Title: Proteins of untreated isoniazid-resistant Mycobacterium tuberculosis strain SAWC1129 (rows 1–357 of 1071)

Whole-cell protein lysates were prepared from cultured Mycobacterium tuberculosis SAWC1129, a clinical isolate resistant to isoniazid. The cells were not exposed to any drug. Proteins were identified by shotgun LC-MS/MS against the H37Rv reference proteome and quantified by spectral counting.

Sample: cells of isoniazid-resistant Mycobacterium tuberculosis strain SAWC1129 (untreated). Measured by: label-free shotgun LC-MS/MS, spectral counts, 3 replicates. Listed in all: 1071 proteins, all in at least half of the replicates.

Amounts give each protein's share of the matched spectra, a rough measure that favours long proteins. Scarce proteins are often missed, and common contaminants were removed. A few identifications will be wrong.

groEL2 (Chaperonin GroEL 2) [P9WPE7]: 23000 ppm; glnA1 (Glutamine synthetase) [P9WN39]: 11000 ppm; groES (Co-chaperonin GroES) [P9WPE5]: 11000 ppm; tuf (Elongation factor Tu) [P9WNN1]: 10000 ppm; dnaK (Chaperone protein DnaK) [P9WMJ9]: 9800 ppm; fas (Probable fatty acid synthase Fas (fatty acid synthetase)) [CCP45318]: 9500 ppm; pks13 (Polyketide synthase Pks13) [I6X8D2]: 9400 ppm; metE (5-methyltetrahydropteroyltriglutamate--homocysteine methyltransferase) [P9WK07]: 9200 ppm; mas (Probable multifunctional mycocerosic acid synthase membrane-associated Mas) [CCP45743]: 9100 ppm; katG (Catalase-peroxidase) [P9WIE5]: 8800 ppm; acpM (Meromycolate extension acyl carrier protein) [P9WQF3]: 7800 ppm; rpoC (DNA-directed RNA polymerase subunit beta') [P9WGY7]: 7000 ppm; mihF (Integration host factor) [P71658]: 6400 ppm; acn (Aconitate hydratase A) [O53166]: 6200 ppm; fadD32 (Long-chain-fatty-acid--AMP ligase FadD32) [O53580]: 5800 ppm; adhB (Alcohol dehydrogenase B) [P9WQC7]: 5800 ppm; groEL1 (Chaperonin GroEL 1) [P9WPE9]: 5800 ppm; pspA (PspA protein) [P9WHP5]: 5500 ppm; fadB (Probable fatty oxidation protein FadB) [CCP43608]: 4900 ppm; bfrB (Bacterioferritin BfrB) [P9WNE5]: 4800 ppm; pks2 (Phthioceranic/hydroxyphthioceranic acid synthase) [P9WQE9]: 4800 ppm; msl3 (Mycolipanoate synthase) [A0A089QRB9]: 4800 ppm; garA (Glycogen accumulation regulator GarA) [P9WJA9]: 4700 ppm; fba (Fructose-bisphosphate aldolase) [P9WQA3]: 4500 ppm; atpA (ATP synthase subunit alpha) [P9WPU7]: 4500 ppm; gdh (NAD-specific glutamate dehydrogenase) [O53203]: 4400 ppm; hspX (Alpha-crystallin) [P9WMK1]: 4300 ppm; lpdC (Dihydrolipoyl dehydrogenase) [P9WHH9]: 4200 ppm; rpoB (DNA-directed RNA polymerase subunit beta) [P9WGY9]: 4200 ppm; accA3 (Biotin-dependent acyl-coenzyme A carboxylase alpha3 subunit) [P96890]: 4100 ppm.
atpD (ATP synthase subunit beta) [P9WPU5]: 4000 ppm; fadD2 (Probable fatty-acid-CoA ligase FadD2 (fatty-acid-CoA synthetase) (fatty-acid-CoA synthase)) [CCP42999]: 4000 ppm; sodB (Superoxide dismutase [Fe]) [P9WGE7]: 4000 ppm; tig (Trigger factor) [P9WG55]: 4000 ppm; icd-2 (Isocitrate dehydrogenase [NADP] 2) [O53611]: 3900 ppm; clpC1 (ATP-dependent Clp protease ATP-binding subunit ClpC1) [P9WPC9]: 3900 ppm; ssb (Single-stranded DNA-binding protein) [P9WGD5]: 3700 ppm; serA (D-3-phosphoglycerate dehydrogenase) [P9WNX3]: 3600 ppm; proA (Gamma-glutamyl phosphate reductase) [P9WHV1]: 3600 ppm; wag31 (Cell wall synthesis protein Wag31) [P9WMU1]: 3600 ppm; glcB (Malate synthase G) [P9WK17]: 3500 ppm; kgd (Multifunctional 2-oxoglutarate metabolism enzyme) [P9WIS5]: 3500 ppm; kasA (3-oxoacyl-[acyl-carrier-protein] synthase 1) [P9WQD9]: 3500 ppm; clpB (Chaperone protein ClpB) [P9WPD1]: 3500 ppm; Rv2280 (Uncharacterized FAD-linked oxidoreductase Rv2280) [P9WIT1]: 3400 ppm; echA3 (Probable enoyl-CoA hydratase EchA3 (enoyl hydrase) (unsaturated acyl-CoA hydratase) (crotonase)) [CCP43373]: 3300 ppm; sir (Sulfite reductase [ferredoxin]) [P9WJ03]: 3300 ppm; metK (S-adenosylmethionine synthase) [P9WGV1]: 3300 ppm; lldD (Putative L-lactate dehydrogenase) [P9WND5]: 3300 ppm; gltA2 (Citrate synthase 1) [P9WPD5]: 3200 ppm; moxR1 (Chaperone MoxR1) [Q79FN7]: 3200 ppm; thrC (Threonine synthase) [P9WG59]: 3200 ppm; dlaT (Dihydrolipoyllysine-residue acetyltransferase component of pyruvate dehydrogenase complex) [P9WIS7]: 3200 ppm; fabG4 (3-oxoacyl-[acyl-carrier-protein] reductase [NADH]) [I6Y778]: 3200 ppm; gmdA (GDP-D-mannose dehydratase GmdA (GDP-mannose 4,6 dehydratase) (GMD)) [CCP44275]: 3200 ppm; ilvX (Putative acetolactate synthase large subunit IlvX) [O53554]: 3100 ppm; ahcY (Adenosylhomocysteinase) [P9WGV3]: 3100 ppm; atsD (Possible arylsulfatase AtsD (aryl-sulfate sulphohydrolase) (arylsulphatase)) [CCP43406]: 3000 ppm; fusA (Elongation factor G) [P9WNM7]: 3000 ppm; CCP43542 (Probable oxidoreductase): 3000 ppm.
dnaN (Beta sliding clamp) [P9WNU1]: 3000 ppm; enc (Type 1 encapsulin shell protein) [I6WZG6]: 2900 ppm; htpG (Chaperone protein HtpG) [P9WMJ7]: 2900 ppm; esxB (ESAT-6-like protein EsxB) [P9WNK5]: 2900 ppm; rplB (Large ribosomal subunit protein uL2) [P9WHA5]: 2900 ppm; desA1 (Putative acyl-[acyl-carrier-protein] desaturase DesA1) [P9WNZ7]: 2800 ppm; frr (Ribosome-recycling factor) [P9WGY1]: 2800 ppm; rpsA (Small ribosomal subunit protein bS1) [P9WH43]: 2800 ppm; etfA (Electron transfer flavoprotein subunit alpha) [P9WNG9]: 2700 ppm; kasB (3-oxoacyl-[acyl-carrier-protein] synthase 2) [P9WQD7]: 2700 ppm; CCP46749 (Conserved protein similar to jag protein): 2700 ppm; fadA (Putative acyltransferase Rv0859) [O53871]: 2700 ppm; gap (Glyceraldehyde-3-phosphate dehydrogenase) [P9WN83]: 2700 ppm; pnp (Polyribonucleotide nucleotidyltransferase) [P9WI57]: 2700 ppm; tkt (Transketolase) [P9WG25]: 2700 ppm; eccA1 (ESX-1 secretion system protein EccA1) [P9WPH9]: 2700 ppm; menB (1,4-dihydroxy-2-naphthoyl-CoA synthase) [P9WNP5]: 2600 ppm; fadE10 (Probable acyl-CoA dehydrogenase FadE10) [P9WQF7]: 2600 ppm; metB (Cystathionine gamma-synthase) [P9WGB7]: 2600 ppm; aceE (Pyruvate dehydrogenase E1 component) [P9WIS9]: 2600 ppm; gabD1 (Succinate-semialdehyde dehydrogenase [NADP(+)] 1) [P9WNX9]: 2500 ppm; gabT (4-aminobutyrate aminotransferase) [P9WQ79]: 2500 ppm; rpoA (DNA-directed RNA polymerase subunit alpha) [P9WGZ1]: 2500 ppm; cysK1 (O-acetylserine sulfhydrylase) [P9WP55]: 2500 ppm; rplL (Large ribosomal subunit protein bL12) [P9WHE3]: 2500 ppm; hbhA (Heparin-binding hemagglutinin) [P9WIP9]: 2500 ppm; ppsE (Phenolphthiocerol/phthiocerol polyketide synthase subunit E) [P9WQE1]: 2500 ppm; lpdA (NAD(P)H dehydrogenase (quinone)) [P9WHH7]: 2500 ppm; glpX (Fructose-1,6-bisphosphatase class 2) [P9WN21]: 2400 ppm; CCP46041 (Possible iron-regulated short-chain dehydrogenase/reductase): 2400 ppm.
proS (Proline--tRNA ligase) [P9WFT9]: 2400 ppm; Rv0148 (Putative short-chain type dehydrogenase/reductase Rv0148) [P96825]: 2400 ppm; Rv2629 (Uncharacterized protein Rv2629) [P9WL63]: 2400 ppm; desA2 (Putative acyl-[acyl-carrier-protein] desaturase DesA2) [P9WNZ5]: 2400 ppm; grpE (Protein GrpE) [P9WMT5]: 2300 ppm; echA8 (Probable enoyl-CoA hydratase EchA8) [P9WNN9]: 2300 ppm; fadA3 (Probable beta-ketoacyl CoA thiolase FadA3) [CCP43825]: 2300 ppm; prcB (Proteasome subunit beta) [P9WHT9]: 2300 ppm; devR (DNA-binding transcriptional activator DevR/DosR) [P9WMF9]: 2200 ppm; TB16.3 (Conserved protein TB16.3) [CCP44962]: 2200 ppm; fadE4 (Probable acyl-CoA dehydrogenase FadE4) [CCP42959]: 2200 ppm; etfB (Electron transfer flavoprotein subunit beta) [P9WNG7]: 2200 ppm; tal (Transaldolase) [P9WG33]: 2200 ppm; CCP44916 (Conserved protein): 2200 ppm; glgP (Glycogen phosphorylase) [P9WMW1]: 2100 ppm; CCP43579 (Conserved protein): 2100 ppm; cmaA2 (Cyclopropane mycolic acid synthase 2) [P9WPB5]: 2100 ppm; rho (Transcription termination factor Rho) [P9WHF3]: 2100 ppm; pepN (Probable aminopeptidase N PepN (Lysyl aminopeptidase) (LYS-AP) (alanine aminopeptidase)) [CCP45260]: 2100 ppm; gyrA (DNA gyrase subunit A) [P9WG47]: 2000 ppm; rplE (Large ribosomal subunit protein uL5) [P9WH83]: 2000 ppm; fadB2 (3-hydroxybutyryl-CoA dehydrogenase) [P9WNP7]: 2000 ppm; echA16 (Probable enoyl-CoA hydratase EchA16 (enoyl hydrase) (unsaturated acyl-CoA hydratase) (crotonase)) [CCP45632]: 2000 ppm; fadE7 (Acyl-CoA dehydrogenase FadE7) [CCP43131]: 2000 ppm; Rv1543 (Uncharacterized oxidoreductase Rv1543) [P9WGS1]: 2000 ppm; fadD31 (Probable acyl-CoA ligase FadD31 (acyl-CoA synthetase) (acyl-CoA synthase)) [CCP44692]: 2000 ppm; pdtaR (Transcriptional regulatory protein PdtaR) [P9WGM3]: 2000 ppm; fhaA (FHA domain-containing protein FhaA) [P71590]: 2000 ppm; aceAa (Putative isocitrate lyase subunit A) [O07718]: 2000 ppm; tsf (Elongation factor Ts) [P9WNM1]: 2000 ppm.
rne (Ribonuclease E) [P71905]: 1900 ppm; fadE6 (Probable acyl-CoA dehydrogenase FadE6) [CCP43000]: 1900 ppm; glyA1 (Serine hydroxymethyltransferase 1) [P9WGI9]: 1900 ppm; hupB (DNA-binding protein HupB) [P9WMK7]: 1900 ppm; dhmA1 (Haloalkane dehalogenase 1) [P9WMS3]: 1900 ppm; Rv1771 (L-gulono-1,4-lactone dehydrogenase) [P9WIT3]: 1900 ppm; Rv2298 (Uncharacterized oxidoreductase Rv2298) [P9WQA7]: 1900 ppm; secA1 (Protein translocase subunit SecA 1) [P9WGP5]: 1800 ppm; rpsG (Small ribosomal subunit protein uS7) [P9WH29]: 1800 ppm; fumC (Fumarate hydratase class II) [P9WN93]: 1800 ppm; infB (Translation initiation factor IF-2) [P9WKK1]: 1800 ppm; nrdE (Ribonucleoside-diphosphate reductase subunit alpha) [P9WH75]: 1800 ppm; ndkA (Nucleoside diphosphate kinase) [P9WJH7]: 1800 ppm; espK (ESX-1 secretion-associated protein EspK) [P9WJC1]: 1800 ppm; fadD13 (Long-chain-fatty-acid--CoA ligase FadD13) [P9WQ37]: 1800 ppm; korA (2-oxoglutarate oxidoreductase subunit KorA) [O53182]: 1800 ppm; rplD (Large ribosomal subunit protein uL4) [P9WH85]: 1800 ppm; Rv1636 (Universal stress protein Rv1636) [P9WFC9]: 1800 ppm; mmaA4 (Hydroxymycolate synthase MmaA4) [Q79FX8]: 1800 ppm; prcA (Proteasome subunit alpha) [P9WHU1]: 1800 ppm; cysA1 (Putative thiosulfate sulfurtransferase) [P9WHF9]: 1800 ppm; cds1 (L-cysteine desulfhydrase Cds1) [O69652]: 1800 ppm; Rv3127 (Uncharacterized protein Rv3127) [P9WL07]: 1700 ppm; metZ (O-succinylhomoserine sulfhydrylase) [P9WGB5]: 1700 ppm; ppiA (Peptidyl-prolyl cis-trans isomerase A) [P9WHW3]: 1700 ppm; pepA (Probable cytosol aminopeptidase) [P9WHT3]: 1700 ppm; nusG (Transcription termination/antitermination protein NusG) [P9WIU9]: 1700 ppm; oxcA (Probable oxalyl-CoA decarboxylase OxcA) [CCP42843]: 1700 ppm; espB (ESX-1 secretion-associated protein EspB) [P9WJD9]: 1700 ppm; bfr (Bacterioferritin BfrA) [P9WPQ9]: 1600 ppm.
Rv1996 (Universal stress protein Rv1996) [P9WLP1]: 1600 ppm; metG (Methionine--tRNA ligase) [P9WFU5]: 1600 ppm; CCP42944 (Double hotdog hydratase): 1600 ppm; espH (ESX-1 secretion-associated protein EspH) [O69732]: 1600 ppm; dapD (2,3,4,5-tetrahydropyridine-2,6-dicarboxylate N-succinyltransferase) [P9WP21]: 1600 ppm; rpsB (Small ribosomal subunit protein uS2) [P9WH39]: 1600 ppm; greA (Transcription elongation factor GreA) [P9WMT9]: 1600 ppm; trxA (Thioredoxin) [P9WG67]: 1500 ppm; CCP45269 (Conserved protein): 1500 ppm; fadA2 (Probable acetyl-CoA acyltransferase FadA2 (3-ketoacyl-CoA thiolase) (beta-ketothiolase)) [CCP42972]: 1500 ppm; Rv1324 (Uncharacterized protein Rv1324) [P9WG61]: 1500 ppm; guaB1 (GMP reductase) [P9WKI3]: 1500 ppm; mdh (Malate dehydrogenase) [P9WK13]: 1500 ppm; end (Probable endonuclease 4) [P9WQ13]: 1500 ppm; sucC (Succinate--CoA ligase [ADP-forming] subunit beta) [P9WGC5]: 1500 ppm; rpsP (Small ribosomal subunit protein bS16) [P9WH53]: 1500 ppm; acg (Putative NAD(P)H nitroreductase acg) [P9WIZ9]: 1500 ppm; CCP44448 (Possible bifunctional enzyme): 1500 ppm; rplF (Large ribosomal subunit protein uL6) [P9WH81]: 1500 ppm; fadE25 (Probable acyl-CoA dehydrogenase FadE25) [P9WQG1]: 1500 ppm; rplC (Large ribosomal subunit protein uL3) [P9WH87]: 1500 ppm; fadD28 (Long-chain-fatty-acid--AMP ligase FadD28) [P9WQ59]: 1500 ppm; ilvD (Dihydroxy-acid dehydratase) [P9WKJ5]: 1500 ppm; adk (Adenylate kinase) [P9WKF5]: 1500 ppm; CCP43318 (Conserved protein): 1500 ppm; Rv3520c (Putative coenzyme F420-dependent oxidoreductase Rv3520c) [O53565]: 1500 ppm; hemL (Glutamate-1-semialdehyde 2,1-aminomutase) [P9WMN9]: 1500 ppm; pcaA (Cyclopropane mycolic acid synthase 3) [P9WPB3]: 1400 ppm; prs (Ribose-phosphate pyrophosphokinase) [P9WKE3]: 1400 ppm; rplP (Large ribosomal subunit protein uL16) [P9WHD5]: 1400 ppm.
rplY (Large ribosomal subunit protein bL25) [P9WHB5]: 1400 ppm; pca (Probable pyruvate carboxylase Pca (pyruvic carboxylase)) [CCP45771]: 1400 ppm; Rv2204c (Protein Rv2204c) [P9WMN5]: 1400 ppm; pckG (Phosphoenolpyruvate carboxykinase [GTP]) [P9WIH3]: 1400 ppm; Rv1558 (F420H(2)-dependent quinone reductase Rv1558) [P9WP11]: 1400 ppm; devS (Oxygen sensor histidine kinase response regulator DevS/DosS) [P9WGK3]: 1400 ppm; mmaA2 (Cyclopropane mycolic acid synthase MmaA2) [Q79FX6]: 1400 ppm; mtrA (DNA-binding response regulator MtrA) [P9WGM7]: 1400 ppm; pdxH (Pyridoxine 5'-phosphate oxidase) [P9WIJ1]: 1400 ppm; pgk (Phosphoglycerate kinase) [P9WID1]: 1400 ppm; pyk (Pyruvate kinase) [P9WKE5]: 1300 ppm; echA6 (Probable enoyl-CoA hydratase EchA6) [P9WNP1]: 1300 ppm; rpsS (Small ribosomal subunit protein uS19) [P9WH45]: 1300 ppm; Rv2951c (Phthiodiolone/phenolphthiodiolone dimycocerosates ketoreductase) [P9WIB7]: 1300 ppm; espR (Nucleoid-associated protein EspR) [P9WJB7]: 1300 ppm; trpC (Indole-3-glycerol phosphate synthase) [P9WFX7]: 1300 ppm; esxA (6 kDa early secretory antigenic target) [P9WNK7]: 1300 ppm; CCP44621 (Possible oxidoreductase): 1300 ppm; Rv1360 (Uncharacterized protein Rv1360) [P9WM03]: 1300 ppm; Rv2030c (Uncharacterized protein Rv2030c) [P9WLM1]: 1300 ppm; ino1 (Inositol-3-phosphate synthase) [P9WKI1]: 1300 ppm; sucD (Succinate--CoA ligase [ADP-forming] subunit alpha) [P9WGC7]: 1300 ppm; pknD (Serine/threonine-protein kinase PknD) [P9WI79]: 1300 ppm; trpB (Tryptophan synthase beta chain) [P9WFX9]: 1300 ppm; CCP42872 (Probable aldehyde dehydrogenase (NAD+) dependent): 1300 ppm; accD5 (Biotin-dependent acetyl-/propionyl-coenzyme A carboxylase beta5 subunit) [P9WQH7]: 1300 ppm; rplA (Large ribosomal subunit protein uL1) [P9WHC7]: 1300 ppm; Rv2953 (Trans-acting enoyl reductase) [P9WGV5]: 1300 ppm; dapE (Putative succinyl-diaminopimelate desuccinylase DapE) [P9WHS9]: 1300 ppm; Rv0120c (Elongation factor G-like protein) [P9WNM9]: 1300 ppm.
Rv3131 (Putative NAD(P)H nitroreductase Rv3131) [P9WIZ7]: 1300 ppm; aceAb (Putative isocitrate lyase subunit B) [O07717]: 1300 ppm; crp (CRP-like cAMP-activated global transcriptional regulator) [P9WMH3]: 1300 ppm; pks12 (Mycoketide-CoA synthase) [I6XD69]: 1300 ppm, detected in 2 of 3; Rv3716c (Nucleoid-associated protein Rv3716c) [P9WNR9]: 1300 ppm; echA21 (Possible enoyl-CoA hydratase EchA21 (enoyl hydrase) (unsaturated acyl-CoA hydratase) (crotonase)) [CCP46603]: 1300 ppm; pgi (Glucose-6-phosphate isomerase) [P9WN69]: 1200 ppm; secE2 (Calcium dodecin) [Q6MX43]: 1200 ppm; echA15 (Probable enoyl-CoA hydratase EchA15 (enoyl hydrase) (unsaturated acyl-CoA hydratase) (crotonase)) [CCP45477]: 1200 ppm; serC (Phosphoserine aminotransferase) [P9WQ73]: 1200 ppm; grcC1 (Nonaprenyl diphosphate synthase) [O06428]: 1200 ppm; secA2 (Protein translocase subunit SecA 2) [P9WGP3]: 1200 ppm; bpa (Bacterial proteasome activator) [P9WKX3]: 1200 ppm; adhC (NADP-dependent alcohol dehydrogenase C) [P9WQC5]: 1200 ppm; eno (Enolase) [P9WNL1]: 1200 ppm; rplQ (Large ribosomal subunit protein bL17) [P9WHD3]: 1200 ppm; sigH (ECF RNA polymerase sigma factor SigH) [P9WGH9]: 1200 ppm; Rv3722c (Aspartate aminotransferase) [O69689]: 1200 ppm; CCP44904 (Probable oxidoreductase): 1200 ppm; topA (DNA topoisomerase 1) [P9WG49]: 1200 ppm; dyp (Dye-decolorizing peroxidase) [I6Y4U9]: 1200 ppm; hemC (Porphobilinogen deaminase) [P9WMP3]: 1200 ppm; Rv3778c (Uncharacterized protein Rv3778c) [P9WQ67]: 1200 ppm; htdY (3-hydroxyacyl-thioester dehydratase Y) [I6YBZ8]: 1200 ppm; accD4 (Biotin-dependent long chain acyl-coenzyme A carboxylase beta4 subunit) [O53578]: 1200 ppm, detected in 2 of 3; hemB (Delta-aminolevulinic acid dehydratase) [P9WMP5]: 1200 ppm; hsaD (4,5:9,10-diseco-3-hydroxy-5,9,17-trioxoandrosta-1(10),2-diene-4-oate hydrolase) [P9WNH5]: 1200 ppm; CCP43602 (Conserved protein): 1200 ppm; ppsC (Phenolphthiocerol/phthiocerol polyketide synthase subunit C) [P96202]: 1200 ppm, detected in 2 of 3; mmaA3 (Methoxy mycolic acid synthase MmaA3) [P0CH91]: 1100 ppm.
tgs2 (Probable diacyglycerol O-acyltransferase tgs2) [P9WKC7]: 1100 ppm; csd (Probable cysteine desulfurase) [P9WQ69]: 1100 ppm; CCP44637 (Conserved protein): 1100 ppm; rplO (Large ribosomal subunit protein uL15) [P9WHD7]: 1100 ppm; cspB (Probable cold shock-like protein B CspB) [CCP43619]: 1100 ppm; echA5 (Probable enoyl-CoA hydratase EchA5 (enoyl hydrase) (unsaturated acyl-CoA hydratase) (crotonase)) [CCP43418]: 1100 ppm; CCP44517 (Probable oxidoreductase): 1100 ppm; fadE15 (Probable acyl-CoA dehydrogenase FadE15) [CCP44226]: 1100 ppm; valS (Valine--tRNA ligase) [P9WFS9]: 1100 ppm; rpsD (Small ribosomal subunit protein uS4) [P9WH35]: 1100 ppm; proC (Pyrroline-5-carboxylate reductase) [P9WHU7]: 1100 ppm; rplS (Large ribosomal subunit protein bL19) [P9WHC9]: 1100 ppm; Rv2226 (Uncharacterized protein Rv2226) [P9WLH9]: 1100 ppm; cbs (Probable cystathionine beta-synthase Rv1077) [P9WP51]: 1100 ppm; CCP46501 (Conserved protein): 1100 ppm; rpmC (Large ribosomal subunit protein uL29) [P9WHA7]: 1000 ppm; Rv3401 (Uncharacterized glycosyl hydrolase Rv3401) [P9WN13]: 1000 ppm; moaB2 [CCP43734]: 1000 ppm; leuS (Leucine--tRNA ligase) [P9WFV1]: 1000 ppm; atpG (ATP synthase gamma chain) [P9WPU9]: 1000 ppm; ribD (Riboflavin biosynthesis protein RibD) [P9WPH1]: 1000 ppm; mak (Maltokinase) [O07177]: 1000 ppm; Rv3329 (Probable aminotransferase Rv3329) [O53379]: 1000 ppm; asd (Aspartate-semialdehyde dehydrogenase) [P9WNX5]: 1000 ppm; umaA (S-adenosylmethionine-dependent methyltransferase UmaA) [Q6MX39]: 1000 ppm; Rv2229c (Uncharacterized protein Rv2229c) [P9WLH3]: 990 ppm; mpt64 (Immunogenic protein MPT64) [P9WIN9]: 990 ppm; aroG (Phospho-2-dehydro-3-deoxyheptonate aldolase AroG) [O53512]: 990 ppm; fprA (NADPH-ferredoxin reductase FprA) [P9WIQ3]: 990 ppm; manB (Mannose-1-phosphate guanylyltransferase) [L7N6A5]: 990 ppm.
rplJ (Large ribosomal subunit protein uL10) [P9WHE7]: 990 ppm; pepQ (Probable cytoplasmic peptidase PepQ) [CCP45330]: 980 ppm; ppgK (Polyphosphate glucokinase) [P9WIN1]: 980 ppm; fadE5 (Broad-specificity linear acyl-CoA dehydrogenase FadE5) [O53666]: 970 ppm; Rv0036c (Uncharacterized protein Rv0036c) [P9WM91]: 970 ppm; CCP44308 (Possible ketoacyl reductase): 970 ppm; ilvC (Ketol-acid reductoisomerase (NADP(+))) [P9WKJ7]: 970 ppm; gpsA1 (Glycerol-3-phosphate dehydrogenase [NAD(P)+] 1) [P9WN75]: 960 ppm; rpsC (Small ribosomal subunit protein uS3) [P9WH37]: 960 ppm; Rv0088 (Uncharacterized protein Rv0088) [P9WM73]: 960 ppm; cfp32 (Putative glyoxylase CFP32) [P9WIR3]: 960 ppm; hsaA (Flavin-dependent monooxygenase, oxygenase subunit HsaA) [P9WJA1]: 960 ppm; ettA (Energy-dependent translational throttle protein EttA) [P9WQK3]: 960 ppm; lpqH (Lipoprotein LpqH) [P9WK61]: 960 ppm; ddn (Deazaflavin-dependent nitroreductase) [P9WP15]: 950 ppm; chdC (Coproheme decarboxylase) [P9WL45]: 950 ppm; gltB (Glutamate synthase [NADPH] large chain) [P96218]: 950 ppm; gyrB (DNA gyrase subunit B) [P9WG45]: 950 ppm; Rv3720 (Probable fatty acid methyltransferase Rv3720) [O69687]: 950 ppm; CCP43812 (Conserved protein): 940 ppm; Rv2971 (Aldo-keto reductase Rv2971) [P9WQA5]: 940 ppm; alaS (Alanine--tRNA ligase) [P9WFW7]: 930 ppm; lppX (Putative phthiocerol dimycocerosate transporter LppX) [P9WK65]: 930 ppm; metC [CCP46161]: 920 ppm; rraA (Putative 4-hydroxy-4-methyl-2-oxoglutarate aldolase) [P9WGY3]: 920 ppm; CCP44537 (Conserved protein): 920 ppm; clpP1 (ATP-dependent Clp protease proteolytic subunit 1) [P9WPC5]: 910 ppm; gatB (Aspartyl/glutamyl-tRNA(Asn/Gln) amidotransferase subunit B) [P9WN61]: 910 ppm; fadE2 (Probable acyl-CoA dehydrogenase FadE2) [P96831]: 910 ppm; CCP45972 (Possible dioxygenase): 900 ppm.
espL (ESX-1 secretion-associated protein EspL) [P9WJB9]: 900 ppm; glyQS (Glycine--tRNA ligase) [P9WFV7]: 890 ppm; CCP46029 (Possible SOJ/para-related protein): 890 ppm; Rv1109c (Uncharacterized protein Rv1109c) [P9WM59]: 890 ppm; fadD25 (Putative fatty-acid--CoA ligase fadD25) [P9WQ45]: 880 ppm; tpx (Thiol peroxidase) [P9WG35]: 880 ppm; inhA (Enoyl-[acyl-carrier-protein] reductase [NADH]) [P9WGR1]: 880 ppm; rpsH (Small ribosomal subunit protein uS8) [P9WH27]: 880 ppm; fadD23 (Long-chain-fatty-acid--AMP ligase FadD23) [P9WQ47]: 880 ppm, detected in 2 of 3; CCP45980 (Conserved protein): 880 ppm; accD6 (Biotin-dependent acetyl-/propionyl-coenzyme A carboxylase beta6 subunit) [P9WQH5]: 870 ppm; glnA2 (Glutamine synthetase) [P9WN37]: 870 ppm; CCP42977 (Probable succinate dehydrogenase): 870 ppm; sseC2/sseC1 (Uncharacterized protein Rv0814c) [P0CG95]: 870 ppm; CCP45102 (Conserved protein): 870 ppm; CCP45473 (Conserved hypothetical protein): 870 ppm; rplX (Large ribosomal subunit protein uL24) [P9WHB7]: 860 ppm; Rv3168 (Putative aminoglycoside phosphotransferase) [P9WI99]: 850 ppm; pntAa (Probable NAD(P) transhydrogenase (subunit alpha) PntAa) [CCP42880]: 850 ppm; CCP42869 (Probable transcriptional regulatory protein (possibly TetR-family)): 850 ppm; adoK (Adenosine kinase) [P9WID5]: 850 ppm; apa (Alanine and proline-rich secreted protein Apa) [P9WIR7]: 830 ppm; gltX (Glutamate--tRNA ligase) [P9WFV9]: 830 ppm, detected in 2 of 3; fadH (Probable NADPH dependent 2,4-dienoyl-CoA reductase FadH (2,4-dienoyl coenzyme A reductase) (4-enoyl-CoA reductase)) [CCP43931]: 830 ppm; trpE (Anthranilate synthase component 1) [P9WFX3]: 830 ppm; leuB (3-isopropylmalate dehydrogenase) [P9WKK9]: 830 ppm; pdxS (Pyridoxal 5'-phosphate synthase subunit PdxS) [P9WII9]: 830 ppm; ffh (Signal recognition particle protein) [P9WGD7]: 830 ppm; suhB (Inositol-1-monophosphatase SuhB) [P9WKI9]: 820 ppm; Rv1106c (3 beta-hydroxysteroid dehydrogenase/Delta 5-->4-isomerase) [P9WQP7]: 820 ppm.
sppA (Possible protease IV SppA (endopeptidase IV) (signal peptide peptidase)) [CCP43468]: 820 ppm; CCP44635 (Probable reductase): 820 ppm; ilvE (Branched-chain-amino-acid aminotransferase) [P9WQ75]: 810 ppm; CCP46114 (Probable transcriptional regulatory protein (probably TetR-family)): 810 ppm; glmS (Glutamine--fructose-6-phosphate aminotransferase [isomerizing]) [P9WN49]: 810 ppm; Rv1314c (Corrinoid adenosyltransferase) [P9WP99]: 800 ppm; ribH (6,7-dimethyl-8-ribityllumazine synthase) [P9WHE9]: 800 ppm; CCP43549 (Conserved protein): 800 ppm; amiC (Putative amidase AmiC) [P9WQ95]: 800 ppm; nuoG (NADH-quinone oxidoreductase subunit G) [P9WIV9]: 790 ppm; pheT (Phenylalanine--tRNA ligase beta subunit) [P9WFU1]: 790 ppm; fadE12 (Acyl-CoA dehydrogenase FadE12) [P9WQG3]: 790 ppm; Rv1144 (Uncharacterized oxidoreductase Rv1144) [P9WGQ7]: 790 ppm; hadB ((3R)-hydroxyacyl-ACP dehydratase subunit HadB) [CCP43379]: 790 ppm; CCP45101 (Conserved protein): 780 ppm; Rv0566c (Nucleotide-binding protein Rv0566c) [P9WFK9]: 780 ppm; ppa (Inorganic pyrophosphatase) [P9WI55]: 780 ppm; CCP43026 (Probable sulfatase): 780 ppm, detected in 2 of 3; trpA (Tryptophan synthase alpha chain) [P9WFY1]: 780 ppm; Rv0968 (Uncharacterized protein Rv0968) [P9WKL9]: 770 ppm; Rv1261c (F420H(2)-dependent quinone reductase Rv1261c) [P9WP13]: 770 ppm; Rv0183 (Monoacylglycerol lipase) [O07427]: 760 ppm; espG5 (ESX-5 secretion-associated protein EspG5) [O53943]: 760 ppm; Rv2927c (Uncharacterized protein Rv2927c) [P9WL15]: 750 ppm; argD (Acetylornithine aminotransferase) [P9WPZ7]: 750 ppm; nadC (Nicotinate-nucleotide pyrophosphorylase [carboxylating]) [P9WJJ7]: 750 ppm; CCP43475 (GCN5-related N-acetyltransferase): 750 ppm.

Chaperonins GroEL2 and GroES, glutamine synthetase GlnA1 and elongation factor Tu rank among the most abundant proteins. The mycolic acid pathway is well represented by Pks13, FadD32, the acyl carrier protein AcpM and KasA. The dormancy-associated alpha-crystallin HspX and the iron-storage protein BfrB are also prominent.